== RAM1 (Protein farnesyltransferase subunit beta) in Saccharomyces cerevisiae [P22007] ==

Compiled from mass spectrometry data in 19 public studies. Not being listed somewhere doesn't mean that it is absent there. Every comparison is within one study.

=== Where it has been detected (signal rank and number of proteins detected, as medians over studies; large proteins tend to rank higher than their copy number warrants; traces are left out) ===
• cultured cells	rank 2400 of 3800 (15 studies, middle half 2000 to 2700)

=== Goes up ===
• Zeocin vs untreated, in wild-type cells, in chromatin fraction of alpha-factor G1-arrested Saccharomyces cerevisiae cells: 1.4× (n=3)

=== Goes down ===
• tunicamycin (4 h) vs untreated, in wild-type Saccharomyces cerevisiae cells grown in SCD medium: 3× (n=4)
• tunicamycin (4 h) vs untreated, in rpn4 deletion cells, in wild-type Saccharomyces cerevisiae cells grown in SCD medium: 1.7× (n=4)
• 2 ug/ml tunicamycin (3 h) vs untreated, in whole-cell homogenate of Saccharomyces cerevisiae (strain SSY122) cells grown in SCD medium: quantified only in untreated (n=3)

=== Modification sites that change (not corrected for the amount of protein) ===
• S38 phosphorylation (P22007): 8 days of starvation vs exponential growth, both untreated, in Saccharomyces cerevisiae cells grown in SD medium: 5.2× higher (n=3)
• S38 phosphorylation (P22007): heat shock vs exponential growth, both untreated, in Saccharomyces cerevisiae cells grown in SD medium: 4.6× higher (n=3)